**Targeted vitamin measurements in sheep (Ovis aries) rumen fluid**

Filtered rumen fluid was taken at dissection from adult male sheep kept in individual pens on an alfalfa and concentrate total mixed ration and killed three hours after their morning feed. Vitamins and a few related metabolites were quantified with a targeted LC–MS/MS assay. In ruminants, rumen microbes synthesize most B vitamins, which the host then absorbs.

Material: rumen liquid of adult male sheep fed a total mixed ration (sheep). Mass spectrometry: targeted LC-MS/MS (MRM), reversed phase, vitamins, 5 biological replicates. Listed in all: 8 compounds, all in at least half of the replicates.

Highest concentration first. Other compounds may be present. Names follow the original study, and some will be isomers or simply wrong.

Pantothenic acid
Riboflavin
Methylmalonic acid
Pyridoxic acid
Biotin
Nicotinamide
5-Methyltetrahydrofolic acid
Ascorbic acid

Pantothenic acid stands well above the other listed compounds, with riboflavin second. Methylmalonic acid, a metabolite tied to vitamin B12-dependent propionate metabolism, and pyridoxic acid, a vitamin B6 breakdown product, come next.